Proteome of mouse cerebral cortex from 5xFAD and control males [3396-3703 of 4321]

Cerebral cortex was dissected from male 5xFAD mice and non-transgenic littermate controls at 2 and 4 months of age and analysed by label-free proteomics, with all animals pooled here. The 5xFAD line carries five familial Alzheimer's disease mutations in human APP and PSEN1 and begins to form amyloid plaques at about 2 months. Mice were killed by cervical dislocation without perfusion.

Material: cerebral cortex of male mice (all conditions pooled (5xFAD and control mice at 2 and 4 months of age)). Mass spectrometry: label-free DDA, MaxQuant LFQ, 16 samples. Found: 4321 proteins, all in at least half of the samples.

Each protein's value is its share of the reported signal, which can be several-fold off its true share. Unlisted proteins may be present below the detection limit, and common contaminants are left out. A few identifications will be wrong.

3396. Heatr5b (HEAT repeat-containing protein 5B) — 11 ppm, seen in 15 of 16
3397. Tmcc2 (Transmembrane and coiled-coil domains protein 2) — 11 ppm, seen in 13 of 16
3398. Hcn4 (Potassium/sodium hyperpolarization-activated cyclic nucleotide-gated channel 4) — 11 ppm, seen in 13 of 16
3399. Mmgt1 (ER membrane protein complex subunit 5) — 11 ppm
3400. Gpt2 (Alanine aminotransferase 2) — 11 ppm, seen in 12 of 16
3401. Rhot2 (Mitochondrial Rho GTPase 2) — 11 ppm
3402. Adck1 (AarF domain-containing protein kinase 1) — 11 ppm, seen in 15 of 16
3403. Myg1 (MYG1 exonuclease) — 11 ppm
3404. Naa35 (N-alpha-acetyltransferase 35, NatC auxiliary subunit) — 11 ppm
3405. Smarce1 (SWI/SNF-related matrix-associated actin-dependent regulator of chromatin subfamily E member 1) — 11 ppm
3406. Wdr45b (WD repeat domain phosphoinositide-interacting protein 3) — 11 ppm
3407. Rbfox2/Rbfox1 (RNA binding protein fox-1 homolog 2) — 11 ppm, seen in 15 of 16
3408. Coa7 (Cytochrome c oxidase assembly factor 7) — 10 ppm
3409. Cherp (Calcium homeostasis endoplasmic reticulum protein) — 10 ppm
3410. Cetn2 (Centrin-2) — 10 ppm, seen in 14 of 16
3411. Trappc13 (Trafficking protein particle complex subunit 13) — 10 ppm
3412. Rcn1 (Reticulocalbin-1) — 10 ppm, seen in 14 of 16
3413. Ndufaf3 (NADH dehydrogenase [ubiquinone] 1 alpha subcomplex assembly factor 3) — 10 ppm
3414. Hspbp1 (Hsp70-binding protein 1) — 10 ppm
3415. Nsmf (NMDA receptor synaptonuclear signaling and neuronal migration factor) — 10 ppm, seen in 14 of 16
3416. Igsf9b (Protein turtle homolog B) — 10 ppm, seen in 10 of 16
3417. Trappc2l (Trafficking protein particle complex subunit 2-like protein) — 10 ppm, seen in 15 of 16
3418. Ctsz (Cathepsin Z) — 10 ppm
3419. Gria4 (Glutamate receptor) — 10 ppm
3420. Pex11b (Peroxisomal membrane protein 11B) — 10 ppm, seen in 15 of 16
3421. Scarb2 (Lysosome membrane protein 2) — 10 ppm
3422. Ubxn7 (UBX domain-containing protein 7) — 10 ppm, seen in 15 of 16
3423. Tmem35a (Novel acetylcholine receptor chaperone) — 10 ppm
3424. Dnal1 (Dynein axonemal light chain 1) — 10 ppm, seen in 15 of 16
3425. Stx17 (Syntaxin-17) — 10 ppm
3426. Shfl (Shiftless antiviral inhibitor of ribosomal frameshifting protein homolog) — 10 ppm
3427. Ndufaf5 (Arginine-hydroxylase NDUFAF5, mitochondrial) — 10 ppm
3428. Akt1s1 (Proline-rich AKT1 substrate 1) — 10 ppm, seen in 13 of 16
3429. Pts (6-pyruvoyl tetrahydrobiopterin synthase) — 10 ppm
3430. Ccdc51 (Mitochondrial potassium channel) — 10 ppm
3431. Faim (Fas apoptotic inhibitory molecule 1) — 10 ppm, seen in 15 of 16
3432. Atg16l1 (Autophagy-related protein 16-1) — 10 ppm
3433. Lrrc40 (Leucine-rich repeat-containing protein 40) — 10 ppm, seen in 14 of 16
3434. Noct (Nocturnin) — 10 ppm
3435. Tamm41 (Phosphatidate cytidylyltransferase, mitochondrial) — 10 ppm, seen in 14 of 16
3436. Acsl4 (Long-chain-fatty-acid--CoA ligase 4) — 10 ppm
3437. Clec16a (Protein CLEC16A) — 10 ppm, seen in 12 of 16
3438. Tspyl4 (Testis-specific Y-encoded-like protein 4) — 10 ppm
3439. Ptprn (Receptor-type tyrosine-protein phosphatase-like N) — 10 ppm
3440. Gigyf2 (GRB10-interacting GYF protein 2) — 10 ppm
3441. Pisd (Phosphatidylserine decarboxylase proenzyme, mitochondrial) — 10 ppm
3442. Yjefn3 (YjeF N-terminal domain-containing protein 3) — 10 ppm, seen in 12 of 16
3443. Srsf6 (Serine/arginine-rich splicing factor 6) — 10 ppm, seen in 15 of 16
3444. Cpne7 (Copine-7) — 10 ppm, seen in 15 of 16
3445. Spred1 (Sprouty-related, EVH1 domain-containing protein 1) — 10 ppm
3446. Tdrkh (Tudor and KH domain-containing protein) — 10 ppm, seen in 15 of 16
3447. Rgs10 (Regulator of G-protein signaling 10) — 10 ppm
3448. Lsm6 (U6 snRNA-associated Sm-like protein LSm6) — 9.9 ppm, seen in 11 of 16
3449. Lrrfip2 (Leucine-rich repeat flightless-interacting protein 2) — 9.9 ppm, seen in 15 of 16
3450. Rab9a (Ras-related protein Rab-9A) — 9.9 ppm
3451. Arhgap12 (Rho GTPase-activating protein 12) — 9.9 ppm, seen in 15 of 16
3452. Ctbp2 (C-terminal-binding protein 2) — 9.9 ppm, seen in 14 of 16
3453. Plscr3 (Phospholipid scramblase 3) — 9.9 ppm, seen in 13 of 16
3454. Csmd2 (CUB and Sushi multiple domains 2) — 9.9 ppm
3455. Stat3 (Signal transducer and activator of transcription 3) — 9.9 ppm
3456. Lhpp (Phospholysine phosphohistidine inorganic pyrophosphate phosphatase) — 9.9 ppm, seen in 15 of 16
3457. Klhl22 (Kelch-like protein 22) — 9.9 ppm
3458. Lars2 (Probable leucine--tRNA ligase, mitochondrial) — 9.8 ppm, seen in 15 of 16
3459. Eif2a (Eukaryotic translation initiation factor 2A) — 9.8 ppm
3460. Rtn4r (Reticulon-4 receptor) — 9.8 ppm
3461. Cnot9 (CCR4-NOT transcription complex subunit 9) — 9.8 ppm, seen in 15 of 16
3462. Umps (Uridine 5'-monophosphate synthase) — 9.8 ppm
3463. Matn4 (Matrilin-4) — 9.8 ppm, seen in 15 of 16
3464. Aprt (Adenine phosphoribosyltransferase) — 9.8 ppm, seen in 13 of 16
3465. Cstf2 (Cleavage stimulation factor subunit 2) — 9.8 ppm
3466. Tbrg4 (FAST kinase domain-containing protein 4) — 9.8 ppm
3467. Drg1 (Developmentally-regulated GTP-binding protein 1) — 9.8 ppm
3468. Ttbk1 (Tau-tubulin kinase 1) — 9.8 ppm, seen in 14 of 16
3469. Cmip (C-Maf-inducing protein) — 9.8 ppm, seen in 15 of 16
3470. Phf5a (PHD finger-like domain-containing protein 5A) — 9.8 ppm
3471. Pnkd (Probable thioesterase PNKD) — 9.7 ppm
3472. Tars2 (Threonine--tRNA ligase, mitochondrial) — 9.7 ppm
3473. Tmsb15l (Thymosin beta 15b like) — 9.7 ppm, seen in 9 of 16
3474. Fundc2 (FUN14 domain-containing protein 2) — 9.7 ppm, seen in 9 of 16
3475. S100a6 (Protein S100-A6) — 9.7 ppm, seen in 10 of 16
3476. Tax1bp1 (Tax1-binding protein 1 homolog) — 9.7 ppm
3477. Ndufaf1 (Complex I intermediate-associated protein 30, mitochondrial) — 9.7 ppm, seen in 15 of 16
3478. Ufl1 (E3 UFM1-protein ligase 1) — 9.7 ppm
3479. Adi1 (Acireductone dioxygenase) — 9.7 ppm, seen in 14 of 16
3480. Tinagl1 (Tubulointerstitial nephritis antigen-like) — 9.7 ppm
3481. Anpep (Aminopeptidase N) — 9.7 ppm
3482. Mpdu1 (Mannose-P-dolichol utilization defect 1 protein) — 9.7 ppm, seen in 13 of 16
3483. Nhlrc2 (NHL repeat-containing protein 2) — 9.6 ppm
3484. Prkaa2 (5'-AMP-activated protein kinase catalytic subunit alpha-2) — 9.6 ppm, seen in 14 of 16
3485. 2310061I04Rik (RIKEN cDNA 2310061I04 gene) — 9.6 ppm
3486. Mrps18b (Small ribosomal subunit protein mS40) — 9.6 ppm
3487. Mtrex (Exosome RNA helicase MTR4) — 9.6 ppm
3488. Palmd (Palmdelphin) — 9.6 ppm
3489. Snw1 (SNW domain-containing protein 1) — 9.6 ppm
3490. Mindy1 (Ubiquitin carboxyl-terminal hydrolase MINDY-1) — 9.6 ppm
3491. Pcdhgc5 (Protocadherin gamma-C5) — 9.6 ppm, seen in 14 of 16
3492. Ipo4 (Importin-4) — 9.5 ppm
3493. Rab22a (Ras-related protein Rab-22A) — 9.5 ppm, seen in 14 of 16
3494. Rbmx (RNA-binding motif protein, X chromosome) — 9.5 ppm
3495. Dcxr (L-xylulose reductase) — 9.5 ppm, seen in 15 of 16
3496. Copz1 (Coatomer subunit zeta-1) — 9.5 ppm, seen in 10 of 16
3497. Bcar1 (Breast cancer anti-estrogen resistance protein 1) — 9.5 ppm, seen in 12 of 16
3498. Ttc39c (Tetratricopeptide repeat protein 39C) — 9.4 ppm
3499. Naa10 (N-alpha-acetyltransferase 10) — 9.4 ppm
3500. Nova1 (RNA-binding protein Nova-1) — 9.4 ppm, seen in 14 of 16
3501. Clic1 (Chloride intracellular channel protein 1) — 9.4 ppm, seen in 15 of 16
3502. Snx7 (Sorting nexin-7) — 9.4 ppm
3503. Mrpl1 (Large ribosomal subunit protein uL1m) — 9.4 ppm
3504. Coa3 (Cytochrome c oxidase assembly factor 3 homolog, mitochondrial) — 9.4 ppm, seen in 12 of 16
3505. Vps4b (Vacuolar protein sorting-associated protein 4B) — 9.3 ppm
3506. Coq6 (Ubiquinone biosynthesis monooxygenase COQ6, mitochondrial) — 9.3 ppm
3507. Znf638 (Zinc finger protein 638) — 9.3 ppm
3508. Arvcf (Splicing regulator ARVCF) — 9.3 ppm
3509. Shisa4 (Protein shisa-4) — 9.3 ppm, seen in 11 of 16
3510. Ahi1 (Jouberin) — 9.3 ppm, seen in 13 of 16
3511. Grik3 (Glutamate receptor ionotropic, kainate 3) — 9.3 ppm, seen in 15 of 16
3512. Akr1e2 (1,5-anhydro-D-fructose reductase) — 9.3 ppm, seen in 12 of 16
3513. Gyg1 (Glycogenin-1) — 9.3 ppm, seen in 13 of 16
3514. Rb1cc1 (RB1-inducible coiled-coil protein 1) — 9.3 ppm
3515. P33monox (Putative monooxygenase p33MONOX) — 9.3 ppm, seen in 15 of 16
3516. Mrps30 (Large ribosomal subunit protein mL65) — 9.3 ppm, seen in 14 of 16
3517. Sardh (Sarcosine dehydrogenase, mitochondrial) — 9.3 ppm
3518. Utrn (Utrophin) — 9.2 ppm, seen in 9 of 16
3519. Mrps27 (Small ribosomal subunit protein mS27) — 9.2 ppm
3520. Sun1 (SUN domain-containing protein 1) — 9.2 ppm, seen in 15 of 16
3521. Atg5 (Autophagy protein 5) — 9.2 ppm, seen in 14 of 16
3522. Lsm14b (Protein LSM14 homolog B) — 9.2 ppm, seen in 15 of 16
3523. Carmil1 (F-actin-uncapping protein LRRC16A) — 9.2 ppm, seen in 15 of 16
3524. Tbc1d9b (TBC1 domain family member 9B) — 9.2 ppm, seen in 12 of 16
3525. Pigt (GPI-anchor transamidase component PIGT) — 9.2 ppm
3526. Igbp1 (Immunoglobulin-binding protein 1) — 9.2 ppm
3527. Washc5 (WASH complex subunit 5) — 9.1 ppm
3528. Mta1 (Metastasis-associated protein MTA1) — 9.1 ppm
3529. Dkc1 (H/ACA ribonucleoprotein complex subunit DKC1) — 9.1 ppm
3530. Slc7a11 (Cystine/glutamate transporter) — 9.1 ppm, seen in 15 of 16
3531. Tnpo1 (Transportin-1) — 9.1 ppm, seen in 15 of 16
3532. Akt2 (RAC-beta serine/threonine-protein kinase) — 9.1 ppm
3533. Fam177a1 (Protein FAM177A1) — 9.1 ppm, seen in 14 of 16
3534. Uck1 (Uridine-cytidine kinase 1) — 9.1 ppm, seen in 14 of 16
3535. Gprin3 (G protein-regulated inducer of neurite outgrowth 3) — 9.1 ppm, seen in 15 of 16
3536. Cnnm1 (Metal transporter CNNM1) — 9.1 ppm, seen in 15 of 16
3537. Ace (Angiotensin-converting enzyme) — 9.1 ppm, seen in 14 of 16
3538. Asphd2 (Aspartate beta-hydroxylase domain-containing protein 2) — 9 ppm
3539. Pcbp3 (Poly(rC)-binding protein 3) — 9 ppm, seen in 11 of 16
3540. Eefsec (Selenocysteine-specific elongation factor) — 8.9 ppm
3541. Lrfn1 (Leucine-rich repeat and fibronectin type III domain-containing protein 1) — 8.9 ppm, seen in 15 of 16
3542. Tpmt (Thiopurine S-methyltransferase) — 8.9 ppm, seen in 15 of 16
3543. Tma7 (Translation machinery-associated protein 7) — 8.9 ppm, seen in 13 of 16
3544. Abhd14b (Putative protein-lysine deacylase ABHD14B) — 8.8 ppm, seen in 12 of 16
3545. Crtac1 (Cartilage acidic protein 1) — 8.8 ppm, seen in 14 of 16
3546. Wdr91 (WD repeat-containing protein 91) — 8.8 ppm
3547. Lrsam1 (E3 ubiquitin-protein ligase LRSAM1) — 8.8 ppm
3548. Fkbp1b (Peptidyl-prolyl cis-trans isomerase FKBP1B) — 8.8 ppm, seen in 13 of 16
3549. Dnajb12 (DnaJ homolog subfamily B member 12) — 8.8 ppm, seen in 15 of 16
3550. Strada (STE20-related kinase adapter protein alpha) — 8.8 ppm
3551. Tmed4 (Transmembrane emp24 domain-containing protein 4) — 8.8 ppm, seen in 13 of 16
3552. Ptp4a1 (Protein tyrosine phosphatase type IVA 1) — 8.8 ppm
3553. Eif2b3 (Translation initiation factor eIF2B subunit gamma) — 8.8 ppm, seen in 15 of 16
3554. Tcof1 (Treacle protein) — 8.8 ppm
3555. Rasgrp1 (RAS guanyl-releasing protein 1) — 8.7 ppm
3556. Gys1 (Glycogen [starch] synthase, muscle) — 8.7 ppm
3557. Cldn10 (Claudin-10) — 8.7 ppm, seen in 12 of 16
3558. Mrps7 (Small ribosomal subunit protein uS7m) — 8.7 ppm
3559. Hspb1 (Heat shock protein beta-1) — 8.7 ppm
3560. Tuba8 (Tubulin alpha-8 chain) — 8.7 ppm, seen in 14 of 16
3561. Mlycd (Malonyl-CoA decarboxylase, mitochondrial) — 8.7 ppm, seen in 14 of 16
3562. Il1rapl1 (Interleukin-1 receptor accessory protein-like 1) — 8.7 ppm, seen in 14 of 16
3563. Mindy2 (Ubiquitin carboxyl-terminal hydrolase MINDY-2) — 8.6 ppm
3564. Lysmd1 (LysM and putative peptidoglycan-binding domain-containing protein 1) — 8.6 ppm, seen in 15 of 16
3565. Fbxl15 (F-box/LRR-repeat protein 15) — 8.6 ppm, seen in 15 of 16
3566. Elmo1 (Engulfment and cell motility protein 1) — 8.6 ppm, seen in 15 of 16
3567. Epb41 (Protein 4.1) — 8.6 ppm
3568. Bltp1 (Bridge-like lipid transfer protein family member 1) — 8.6 ppm
3569. Dock7 (Dedicator of cytokinesis protein 7) — 8.5 ppm
3570. Rwdd1 (RWD domain-containing protein 1) — 8.5 ppm
3571. Fam234b (Protein FAM234B) — 8.5 ppm
3572. Mrpl3 (Large ribosomal subunit protein uL3m) — 8.5 ppm
3573. Znrd2 (Protein ZNRD2) — 8.5 ppm, seen in 14 of 16
3574. Prkra (Interferon-inducible double-stranded RNA-dependent protein kinase activator A) — 8.5 ppm
3575. Dpm1 (Dolichol-phosphate mannosyltransferase subunit 1) — 8.5 ppm
3576. Ranbp9 (Ran-binding protein 9) — 8.5 ppm
3577. Ankrd46 (Ankyrin repeat domain-containing protein 46) — 8.4 ppm, seen in 12 of 16
3578. Chn1 (N-chimaerin) — 8.4 ppm
3579. Vps41 (Vacuolar protein sorting-associated protein 41 homolog) — 8.4 ppm
3580. Smarca5 (SWI/SNF-related matrix-associated actin-dependent regulator of chromatin subfamily A member 5) — 8.4 ppm
3581. Plcb3 (1-phosphatidylinositol 4,5-bisphosphate phosphodiesterase beta-3) — 8.4 ppm, seen in 15 of 16
3582. Stard10 (START domain-containing protein 10) — 8.4 ppm, seen in 13 of 16
3583. Cd151 (CD151 antigen) — 8.4 ppm, seen in 11 of 16
3584. Tbce (Tubulin-specific chaperone E) — 8.4 ppm, seen in 14 of 16
3585. Pym1 (Partner of Y14 and mago) — 8.4 ppm
3586. Fcsk (L-fucose kinase) — 8.3 ppm
3587. Mrpl28 (Large ribosomal subunit protein bL28m) — 8.3 ppm, seen in 12 of 16
3588. Mrps5 (Small ribosomal subunit protein uS5m) — 8.3 ppm
3589. Uqcc1 (Ubiquinol-cytochrome c reductase complex assembly factor 1) — 8.3 ppm, seen in 10 of 16
3590. Nenf (Neudesin) — 8.3 ppm
3591. Get4 (Golgi to ER traffic protein 4 homolog) — 8.3 ppm, seen in 15 of 16
3592. Ccz1 (Vacuolar fusion protein CCZ1 homolog) — 8.3 ppm, seen in 14 of 16
3593. Cdk17 (Cyclin-dependent kinase 17) — 8.3 ppm, seen in 15 of 16
3594. Spryd4 (SPRY domain-containing protein 4) — 8.3 ppm
3595. Fdxr (NADPH:adrenodoxin oxidoreductase, mitochondrial) — 8.3 ppm
3596. Lzts1 (Leucine zipper putative tumor suppressor 1) — 8.3 ppm
3597. Wdr5 (WD repeat-containing protein 5) — 8.2 ppm
3598. Kcnj6 (G protein-activated inward rectifier potassium channel 2) — 8.2 ppm, seen in 15 of 16
3599. Commd5 (COMM domain-containing protein 5) — 8.2 ppm
3600. Taf15 (TAF15 RNA polymerase II, TATA box binding protein (TBP)-associated factor) — 8.2 ppm, seen in 8 of 16
3601. Spata2 (Spermatogenesis-associated protein 2) — 8.2 ppm
3602. Pfkfb2 (6-phosphofructo-2-kinase/fructose-2,6-bisphosphatase 2) — 8.2 ppm, seen in 15 of 16
3603. Ddc (Aromatic-L-amino-acid decarboxylase) — 8.2 ppm, seen in 15 of 16
3604. Agap1 (Arf-GAP with GTPase, ANK repeat and PH domain-containing protein 1) — 8.2 ppm, seen in 14 of 16
3605. Mrps6 (Small ribosomal subunit protein bS6m) — 8.1 ppm, seen in 14 of 16
3606. Cacna1c (Voltage-dependent L-type calcium channel subunit alpha-1C) — 8.1 ppm
3607. Cdkn2aip (CDKN2A-interacting protein) — 8.1 ppm
3608. Lamtor2 (Ragulator complex protein LAMTOR2) — 8.1 ppm, seen in 14 of 16
3609. Slitrk1 (SLIT and NTRK-like protein 1) — 8.1 ppm
3610. Csad (Cysteine sulfinic acid decarboxylase) — 8.1 ppm, seen in 15 of 16
3611. Uvrag (UV radiation resistance-associated protein) — 8.1 ppm
3612. Tbck (TBC domain-containing protein kinase-like protein) — 8.1 ppm
3613. Tubgcp3 (Gamma-tubulin complex component 3) — 8.1 ppm, seen in 13 of 16
3614. Erlec1 (Endoplasmic reticulum lectin 1) — 8.1 ppm, seen in 14 of 16
3615. Rhof (Rho-related GTP-binding protein RhoF) — 8.1 ppm, seen in 14 of 16
3616. Lcp1 (Plastin-2) — 8 ppm
3617. Polr2b (DNA-directed RNA polymerase II subunit RPB2) — 8 ppm
3618. Extl2 (Exostosin-like 2) — 8 ppm, seen in 15 of 16
3619. Nudt16 (U8 snoRNA-decapping enzyme) — 8 ppm
3620. Thtpa (Thiamine-triphosphatase) — 8 ppm, seen in 13 of 16
3621. Rpl22l1 (Ribosomal protein eL22-like 1) — 8 ppm, seen in 10 of 16
3622. Otud6b (Deubiquitinase OTUD6B) — 8 ppm, seen in 15 of 16
3623. Rpap3 (RNA polymerase II-associated protein 3) — 8 ppm
3624. Tbl2 (Transducin beta-like protein 2) — 8 ppm
3625. Rabgef1 (Rab5 GDP/GTP exchange factor) — 8 ppm, seen in 14 of 16
3626. Stx4 (Syntaxin-4) — 8 ppm
3627. Dennd10 (DENN domain-containing protein 10) — 8 ppm, seen in 15 of 16
3628. Npl (N-acetylneuraminate lyase) — 7.9 ppm, seen in 14 of 16
3629. Cx3cl1 (Fractalkine) — 7.9 ppm, seen in 10 of 16
3630. Commd4 (COMM domain-containing protein 4) — 7.9 ppm, seen in 14 of 16
3631. Erlin1 (Erlin-1) — 7.9 ppm
3632. Rps6kb1 (Ribosomal protein S6 kinase beta-1) — 7.9 ppm, seen in 15 of 16
3633. Mrpl22 (Large ribosomal subunit protein uL22m) — 7.9 ppm, seen in 15 of 16
3634. Anapc1 (Anaphase-promoting complex subunit 1) — 7.9 ppm, seen in 14 of 16
3635. Ptprj (Receptor-type tyrosine-protein phosphatase eta) — 7.9 ppm, seen in 9 of 16
3636. Tmeff2 (Tomoregulin-2) — 7.9 ppm, seen in 15 of 16
3637. Selenot (Thioredoxin reductase-like selenoprotein T) — 7.9 ppm, seen in 13 of 16
3638. Mrpl53 (Large ribosomal subunit protein mL53) — 7.9 ppm, seen in 14 of 16
3639. Phactr3 (Phosphatase and actin regulator 3) — 7.9 ppm, seen in 12 of 16
3640. Dtx3 (Probable E3 ubiquitin-protein ligase DTX3) — 7.9 ppm
3641. Cryzl2 (Quinone oxidoreductase-like protein 2) — 7.8 ppm, seen in 13 of 16
3642. Slc6a6 (Sodium- and chloride-dependent taurine transporter) — 7.8 ppm, seen in 10 of 16
3643. Q9D9H8 (Mitochondrial protein C2orf69 homolog) — 7.8 ppm, seen in 14 of 16
3644. Rap1b (Ras-related protein Rap-1b) — 7.8 ppm, seen in 14 of 16
3645. Ephb3 (Ephrin type-B receptor 3) — 7.8 ppm
3646. Inpp5f (Phosphatidylinositide phosphatase SAC2) — 7.8 ppm, seen in 15 of 16
3647. Plxnc1 (Plexin-C1) — 7.8 ppm, seen in 15 of 16
3648. Hectd3 (E3 ubiquitin-protein ligase HECTD3) — 7.8 ppm, seen in 14 of 16
3649. Coq7 (NADPH-dependent 3-demethoxyubiquinone 3-hydroxylase, mitochondrial) — 7.8 ppm
3650. Nlgn4l (Neuroligin 4-like) — 7.8 ppm, seen in 15 of 16
3651. Timm22 (Mitochondrial import inner membrane translocase subunit Tim22) — 7.8 ppm, seen in 12 of 16
3652. Hbs1l (HBS1-like protein) — 7.8 ppm
3653. Clic6 (Chloride intracellular channel protein 6) — 7.8 ppm, seen in 8 of 16
3654. Chga (Chromogranin-A) — 7.8 ppm, seen in 13 of 16
3655. Golm2 (Protein GOLM2) — 7.8 ppm
3656. Tbcel (Tubulin-specific chaperone cofactor E-like protein) — 7.7 ppm, seen in 10 of 16
3657. Col6a3 (Collagen, type VI, alpha 3) — 7.7 ppm, seen in 15 of 16
3658. Rmnd1 (Required for meiotic nuclear division protein 1 homolog) — 7.7 ppm, seen in 13 of 16
3659. Fibp (Acidic fibroblast growth factor intracellular-binding protein) — 7.7 ppm
3660. Nup210 (Nuclear pore membrane glycoprotein 210) — 7.7 ppm
3661. Slc25a31 (ADP/ATP translocase 4) — 7.7 ppm
3662. Borcs7 (BLOC-1-related complex subunit 7) — 7.7 ppm
3663. Rufy1 (RUN and FYVE domain-containing protein 1) — 7.7 ppm
3664. Sash1 (SAM and SH3 domain-containing protein 1) — 7.7 ppm, seen in 15 of 16
3665. Celsr2 (Cadherin EGF LAG seven-pass G-type receptor 2) — 7.7 ppm, seen in 14 of 16
3666. Vps39 (Vam6/Vps39-like protein) — 7.7 ppm
3667. Vps13d (Vacuolar protein sorting 13D) — 7.7 ppm, seen in 13 of 16
3668. Kazn (Kazrin) — 7.7 ppm, seen in 15 of 16
3669. Zmpste24 (CAAX prenyl protease 1 homolog) — 7.7 ppm
3670. Exoc6 (Exocyst complex component 6) — 7.6 ppm
3671. Rap2c (Ras-related protein Rap-2c) — 7.6 ppm, seen in 15 of 16
3672. Rab33a (Ras-related protein Rab-33A) — 7.6 ppm, seen in 15 of 16
3673. Pacs2 (Phosphofurin acidic cluster sorting protein 2) — 7.6 ppm, seen in 12 of 16
3674. Herc1 (HECT-type E3 ubiquitin transferase) — 7.6 ppm, seen in 13 of 16
3675. Coq3 (Ubiquinone biosynthesis O-methyltransferase, mitochondrial) — 7.6 ppm, seen in 12 of 16
3676. Dnajb14 (DnaJ homolog subfamily B member 14) — 7.6 ppm, seen in 14 of 16
3677. Eif4ebp2 (Eukaryotic translation initiation factor 4E-binding protein 2) — 7.6 ppm, seen in 15 of 16
3678. Flrt3 (Leucine-rich repeat transmembrane protein FLRT3) — 7.6 ppm, seen in 14 of 16
3679. Aamp (Angio-associated migratory cell protein) — 7.6 ppm
3680. Dcun1d2 (DCN1-like protein 2) — 7.6 ppm
3681. Stambp (STAM-binding protein) — 7.6 ppm, seen in 15 of 16
3682. Dnajc3 (DnaJ homolog subfamily C member 3) — 7.5 ppm
3683. Nat8l (N-acetylaspartate synthetase) — 7.5 ppm, seen in 13 of 16
3684. Bnip3l (BCL2/adenovirus E1B 19 kDa protein-interacting protein 3-like) — 7.5 ppm, seen in 12 of 16
3685. Hace1 (E3 ubiquitin-protein ligase HACE1) — 7.5 ppm
3686. Rp2 (Protein XRP2) — 7.5 ppm, seen in 14 of 16
3687. Eps15 (Epidermal growth factor receptor substrate 15) — 7.5 ppm
3688. Serpini1 (Neuroserpin) — 7.5 ppm, seen in 14 of 16
3689. Osbpl2 (Oxysterol-binding protein-related protein 2) — 7.5 ppm, seen in 15 of 16
3690. Cdkn1b (Cyclin-dependent kinase inhibitor 1B) — 7.5 ppm, seen in 14 of 16
3691. Rad50 (DNA repair protein RAD50) — 7.5 ppm, seen in 8 of 16
3692. Fam171a1 (Family with sequence similarity 171, member A1) — 7.5 ppm, seen in 14 of 16
3693. Garnl3 (GTPase-activating Rap/Ran-GAP domain-like protein 3) — 7.5 ppm, seen in 14 of 16
3694. Hsd11b1 (11-beta-hydroxysteroid dehydrogenase 1) — 7.5 ppm, seen in 14 of 16
3695. Clstn3 (Calsyntenin-3) — 7.5 ppm, seen in 14 of 16
3696. Ube4a (Ubiquitin conjugation factor E4 A) — 7.4 ppm, seen in 13 of 16
3697. Slc6a9 (Sodium- and chloride-dependent glycine transporter 1) — 7.4 ppm
3698. Folh1 (Glutamate carboxypeptidase 2) — 7.4 ppm, seen in 15 of 16
3699. Triap1 (TP53-regulated inhibitor of apoptosis 1) — 7.4 ppm, seen in 15 of 16
3700. Adnp (Activity-dependent neuroprotector homeobox protein) — 7.4 ppm
3701. Skic8 (Superkiller complex protein 8) — 7.4 ppm
3702. Selenoo (Protein adenylyltransferase SelO, mitochondrial) — 7.4 ppm
3703. Tmem245 (Transmembrane protein 245) — 7.4 ppm, seen in 14 of 16